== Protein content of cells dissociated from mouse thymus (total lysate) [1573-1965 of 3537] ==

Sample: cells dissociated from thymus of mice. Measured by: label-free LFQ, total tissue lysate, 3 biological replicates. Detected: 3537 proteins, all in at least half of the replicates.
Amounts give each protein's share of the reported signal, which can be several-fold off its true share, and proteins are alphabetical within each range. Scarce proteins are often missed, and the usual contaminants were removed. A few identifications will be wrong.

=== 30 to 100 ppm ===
gene_name,accession
Abcf1,Q6P542
Abi1,Q8CBW3
Abi3,Q8BYZ1
Acaca,Q5SWU9
Acin1,Q9JIX8
Acot2,Q9QYR9
Acsf2,Q8VCW8
Adi1,Q99JT9
Agpat3,Q9D517
Akr1b7,P21300
Akr7a2,Q8CG76
Aldh16a1,Q571I9
Ankrd17,Q99NH0
Ano6,Q6P9J9
Ap3d1,O54774
Apaf1,O88879
Apip,Q9WVQ5
Apobec3,Q99J72
Apool,Q78IK4
Araf,P04627
Arfgap1,Q9EPJ9
Arhgap15,Q811M1
Arl6ip1,Q9JKW0
Armc10,Q9D0L7
Arpc5l,Q9D898
Ash2l,Q91X20
Atad3a,Q925I1
Atp5f1e,P56382
Atp6v1f,Q9D1K2
Bacc1,Q9DCT6
Banf1,O54962
Bccip,Q9CWI3
Bpnt1,Q9Z0S1
Brcc3,P46737
Brk1,Q91VR8
Camk2g,Q923T9
Carmil2,Q3V3V9
Cbr4,Q91VT4
Cc2d1b,Q8BRN9
Cd28,P31041
Cdc16,Q8R349
Cdc23,Q8BGZ4
Cdc5l,Q6A068
Cfdp1,O88271
Chmp1b1,Q99LU0
Ciao1,Q99KN2
Ciapin1,Q8WTY4
Cisd2,Q9CQB5
Clpp,O88696
Cmc2,Q8K199
Cmtr1,Q9DBC3
Cnot3,Q8K0V4
Cnot9,Q9JKY0
Cpsf3,Q9QXK7
Cpt2,P52825
Cryl1,Q99KP3
Cst3,P21460
Ctsc,P97821
Ctss,O70370
Cyth1,Q9QX11
Czib,Q8BHG2
Dbt,P53395
Dcaf7,P61963
Dcp1a,Q91YD3
Dctpp1,Q9QY93
Ddx3y,Q62095
Dera,Q91YP3
Dffa,O54786
Dguok,Q9QX60
Dis3l2,Q8CI75
Dnajb6,O54946
Dnajc5,P60904
Dnajc6,Q80TZ3
Dnph1,Q80VJ3
Dpp9,Q8BVG4
Drg2,Q9QXB9
Ear1,P97426
Eci1,P42125
Edf1,Q9JMG1
Efl1,Q8C0D5
Ehd4,Q9EQP2
Eif2b4,Q61749
Eif4e3,Q9DBB5
Eif4ebp2,P70445
Eipr1,Q8K0G5
Elp1,Q7TT37
Elp3,Q9CZX0
Elp4,Q9ER73
Emb,P21995
Emc8,O70378
Erbin,Q80TH2
Erh,P84089
Ermp1,Q3UVK0
Ero1a,Q8R180
Evl,P70429
Exosc1,Q9DAA6
Exosc2,Q8VBV3
Exosc3,Q7TQK4
Exosc4,Q921I9
Exosc5,Q9CRA8
Exosc7,Q9D0M0
Exosc8,Q9D753
Fam98b,Q80VD1
Fdxr,Q61578
Fn3krp,Q8K274
Foxk1,P42128
Fxn,O35943
Galnt2,Q6PB93
Gapvd1,Q6PAR5
Gbp2,Q9Z0E6
Glul,P15105
Gnas/Gnal,Q6R0H7
Gpd1l,Q3ULJ0
Grn,P28798
Gsk3a,Q2NL51
Gsk3b,Q9WV60
Gss,P51855
Gtf2f2,Q8R0A0
Gyg1,Q9R062
H2-Aa,P14438
Hacd3,Q8K2C9
Hagh,Q99KB8
Hars2,Q99KK9
Hbs1l,Q69ZS7
Hccs,P53702
Hdgfl2,Q3UMU9
Hectd1,Q69ZR2
Helb,Q6NVF4
Herc4,Q6PAV2
Hgs,Q99LI8
Hsd17b12,O70503
Huwe1,Q7TMY8
Igbp1,Q61249
Ikbkg,O88522
Impa2,Q91UZ5
Inpp1,P49442
Isg15,Q64339
Ist1,Q9CX00
Itpr2,Q9Z329
Jak1,P52332
Kbtbd11,Q8BNW9
Kdm1a,Q6ZQ88
Kgd4,Q9CQX8
Kif15,Q6P9L6
Klf13,Q9JJZ6
Kpna1,Q60960
Kpna3,O35344
Kyat3,Q71RI9
Lamtor2,Q9JHS3
Lamtor5,Q9D1L9
Lat,O54957
Lgals3bp,Q07797
Lnpk,Q7TQ95
Lpcat3,Q91V01
Lrrc45,Q8CIM1
Lsm14a,Q8K2F8
Lsm6,P62313
Luc7l,Q9CYI4
Macrod1,Q922B1
Mad2l1,Q9Z1B5
Man2b1,O09159
Manf,Q9CXI5
Map2k2,Q63932
Mapk9,Q9WTU6
Mark2,Q05512
Mcrip1,Q3UGS4
Mepce,Q8K3A9
Mia2,Q91ZV0
Mia3,Q8BI84
Mix23,Q8R3Q6
Mpc2,Q9D023
Mrpl1,Q99N96
Mrpl22,Q8BU88
Mrpl23,O35972
Mrpl3,Q99N95
Mrpl38,Q8K2M0
Mrpl39,Q9JKF7
Mrps17,Q9CQE3
Mrps22,Q9CXW2
Mrps27,Q8BK72
Mrps34,Q9JIK9
Mrps35,Q8BJZ4
Mycbp,Q9EQS3
Myef2,Q8C854
Myo9b,Q9QY06
Nae1,Q8VBW6
Naga,Q9QWR8
Napg,Q9CWZ7
Nat2,P50295
Ncbp2,Q9CQ49
Ncln,Q8VCM8
Ncor1,Q60974
Ndrg1,Q62433
Ndufa2,Q9CQ75
Ndufb3,Q9CQZ6
Ndufs7,Q9DC70
Nedd8,P29595
Nek9,Q8K1R7
Nfatc2ip,O09130
Nfatc3,P97305
Nfs1,Q9Z1J3
Nhlrc2,Q8BZW8
Nif3l1,Q9EQ80
Nle1,Q8VEJ4
Nosip,Q9D6T0
Npepl1,Q6NSR8
Nrbp1,Q99J45
Nt5c3a,Q9D020
Nt5dc1,Q8C5P5
Nudt16,Q6P3D0
Nup155,Q99P88
Nup210,Q9QY81
Nup50,Q9JIH2
Nup62,Q63850
Paox,Q8C0L6
Papss1,Q60967
Parn,Q8VDG3
Pcyox1,Q9CQF9
Pdcl3,Q8BVF2
Pdk3,Q922H2
Pdlim2,Q8R1G6
Pdpk1,Q9Z2A0
Pdxk,Q8K183
Pef1,Q8BFY6
Pepd,Q11136
Pex19,Q8VCI5
Pfdn1,Q9CWM4
Pfkm,P47857
Pgam5,Q8BX10
Pgm3,Q9CYR6
Pgrmc2,Q80UU9
Phf5a,P83870
Picalm,Q7M6Y3
Pik3r1,P26450
Pld3,O35405
Plpbp,Q9Z2Y8
Pmm2,Q9Z2M7
Pnpt1,Q8K1R3
Polr2h,Q923G2
Ppil4,Q9CXG3
Ppm1b,P36993
Ppm1f,Q8CGA0
Ppox,P51175
Ppp1r14b,Q62084
Ppp2r1b,Q7TNP2
Ppwd1,Q8CEC6
Prex1,Q69ZK0
Prg2,Q61878
Prkcd,P28867
Prkg1,P0C605
Prorsd1,Q9D820
Psip1,Q99JF8
Psme3ip1,Q91WE2
Psmf1,Q8BHL8
Psmg1,Q9JK23
Ptcd3,Q14C51
Ptgr3,Q8BGC4
Ptpn2,Q06180
Ptrh2,Q8R2Y8
Pum1,Q80U78
Pus10,Q9D3U0
Pus7,Q91VU7
Pycr3,Q9DCC4
Qrich1,Q3UA37
Rab18,P35293
Rab27a,Q9ERI2
Rab8a,P55258
Rala,P63321
Rbm38/Rbm24,Q62176
Rcor1,Q8CFE3
Rer1,Q9CQU3
Rfc2,Q9WUK4
Rgs14,P97492
Rigi,Q6Q899
Rnf213,E9Q555
Rnf40,Q3U319
Rpap3,Q9D706
Rpia,P47968
Rraga/Rragb,Q80X95
Rras2,P62071
RtcA,Q9D7H3
Safb2,Q80YR5
Sarnp,Q9D1J3
Sars2,Q9JJL8
Sbno1,Q689Z5
Scaf8,Q6DID3
Scamp3,O35609
Scarb2,O35114
Scrib,Q80U72
Sdf2l1,Q9ESP1
Sec16a,E9QAT4
Sec23a,Q01405
Sec61b,Q9CQS8
Sec62,Q8BU14
Seh1l,Q8R2U0
Sema4d,O09126
Serpinb1a,Q9D154
Serpinb6,Q60854
Setd7,Q8VHL1
Setdb1,O88974
Sf3a2,Q62203
Sf3a3,Q9D554
Sgpl1,Q8R0X7
Sh3glb1,Q9JK48
Sirt2,Q8VDQ8
Slamf1,Q9QUM4
Slc25a13,Q9QXX4
Smad3,Q8BUN5
Smg1,Q8BKX6
Smndc1,Q8BGT7
Smu1,Q3UKJ7
Snap23,O09044
Snrnp40,Q6PE01
Snrpb2,Q9CQI7
Snu13,Q9D0T1
Snx5,Q9D8U8
Sp100,O35892
Spcs1,Q9D958
Sqor,Q9R112
Sra1,Q80VJ2
Srprb,P47758
Srsf1,Q6PDM2
Srsf2,Q62093
Ssu72,Q9CY97
Stambpl1,Q76N33
Stat6,P52633
Stoml2,Q99JB2
Strbp,Q91WM1
Strn,O55106
Stxbp2,Q64324
Stxbp3,Q60770
Sumo1,P63166
Supt4h1b/Supt4h1a,Q9Z199
Supv3l1,Q80YD1
Synj2bp,Q9D6K5
Taco1,Q8K0Z7
Taok3,Q8BYC6
Tbc1d10c,Q8C9V1
Tbc1d15,Q9CXF4
Tbcd,Q8BYA0
Tbcel,Q8C5W3
Tcf7,Q00417
Tecpr1,Q80VP0
Tfam,P40630
Tfrc,Q62351
Them4,Q3UUI3
Thumpd3,P97770
Timeless,Q9R1X4
Timm23,Q9WTQ8
Timm9,Q9WV98
Tlr13,Q6R5N8
Tm9sf3,Q9ET30
Tmem263,Q9DAM7
Tmem33,Q9CR67
Tmpo,Q61033
Tradd,Q3U0V2
Traf6,P70196
Trmt5,Q9D0C4
Trpv2,Q9WTR1
Tsg101,Q61187
Ttn,A2ASS6
Tubg1/Tubg2,P83887
Ubap2,Q91VX2
Ubash3a,Q3V3E1
Ube2e1,P52482
Ube2s,Q921J4
Ubl7,Q91W67
Ubr7,Q8BU04
Ugp2,Q91ZJ5
Unc119b,Q8C4B4
Unc13d,B2RUP2
Upf2,A2AT37
Usp39,Q3TIX9
Usp47,Q8BY87
Usp9x,P70398
Vps26a,P40336
Vwa5a,Q99KC8
Wdhd1,P59328
Wdr26,Q8C6G8
Wdr5,P61965
Wdr70,Q3TWF6
Wdr82,Q8BFQ4
Wnk1,P83741
Xrcc5,P27641
Xrn1,P97789
Yme1l1,O88967
Ythdf1,P59326
Ywhag,P61982
Zc3h15,Q3TIV5
Zfr,O88532
Znf207,Q9JMD0
Zranb2,Q9R020
Zyx,Q62523